**GLE1 – mRNA export factor GLE1 in Gallus gallus [E1BT81]**

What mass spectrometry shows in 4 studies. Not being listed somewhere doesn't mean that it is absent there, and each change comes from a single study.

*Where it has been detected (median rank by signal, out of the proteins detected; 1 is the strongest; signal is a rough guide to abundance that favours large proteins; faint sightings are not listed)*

- DT40 cells — rank 3000 of 5100 (2 studies, 2300 to 3600)
- chondrogenic micromass culture — rank 3400 of 5900 (1 study)
- bursa of Fabricius (Gallus gallus with Reticuloendotheliosis virus) — rank 3400 of 5600 (1 study)

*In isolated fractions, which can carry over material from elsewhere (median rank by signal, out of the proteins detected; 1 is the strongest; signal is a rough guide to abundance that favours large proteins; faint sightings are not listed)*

- DT40 cells, chromatin — rank 1100 of 4200 (1 study)

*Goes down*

- day 15 vs day 1 of chondrogenic culture — chondrogenic micromass cultures from chicken embryonic limb bud chondroprogenitor cells — 1.5x (n=3)
- day 6 vs day 1 of chondrogenic culture — chondrogenic micromass cultures from chicken embryonic limb bud chondroprogenitor cells — 1.6x (n=3)